Title: Caenorhabditis elegans CELE_T24H7.3, GSKIP domain-containing protein

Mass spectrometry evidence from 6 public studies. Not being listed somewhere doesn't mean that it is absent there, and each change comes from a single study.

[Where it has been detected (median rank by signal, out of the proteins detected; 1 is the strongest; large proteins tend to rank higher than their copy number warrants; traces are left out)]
  young adult; no. 1800 of 5400 (1 study)
  whole animal; no. 1500 of 2200 (1 study)
  whole body; no. 2500 of 5100 (3 studies, 2300 to 3400)

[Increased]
  soluble fraction of lysate from non-synchronized hsp-17 deletion Caenorhabditis elegans heated at 37 °C; added Sip1 vs no added chaperone: 1.7-fold (n=4)
  whole adult C. elegans worms; day 5 vs day 1 of adulthood, wild type: 2.2-fold (n=4)